Title: Pseudomonas putida DUF748 domain-containing protein (PP_4704) [Q88DW4]

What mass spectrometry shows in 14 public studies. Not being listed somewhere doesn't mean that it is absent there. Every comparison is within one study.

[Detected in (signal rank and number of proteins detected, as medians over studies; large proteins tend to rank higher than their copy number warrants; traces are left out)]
  cultured cells [#790 of 2000 (14 studies, middle half 570 to 920)]

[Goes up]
  acetate vs glucose as carbon source, in Pseudomonas putida KT2440 wild-type strain cultures: 1.6x (n=3)
  1 g/L isoprenol vs glucose, in Pseudomonas putida KT2440 wild-type cells carrying plasmid pTE518: 1.5x (n=2)
  CRISPRi PP_0813+PP_0814+PP_0815 vs control strain, in Pseudomonas putida KT2440 CRISPRi strains engineered for isoprenol production: 1.8x (n=3)

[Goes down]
  gacA deletion vs parent strain, in engineered Pseudomonas putida KT2440 strain 2162 cells: 8.9x (n=4)
  L-malate added to D-alanine vs D-alanine alone, in engineered Pseudomonas putida KT2440 strain grown in M9 minimal medium: 1.9x (n=3)
  acetate-evolved clone vs parental strain, both grown in 100 mM acetate, in genome-reduced Pseudomonas putida KT2440 SEM1.4 cells grown on acetate minimal medium: 12x (n=4)
  gacA E197K and fabB L77P double mutant vs parental strain, both grown in 100 mM acetate, in genome-reduced Pseudomonas putida KT2440 SEM1.4 cells grown on acetate minimal medium: 9.6x (n=4)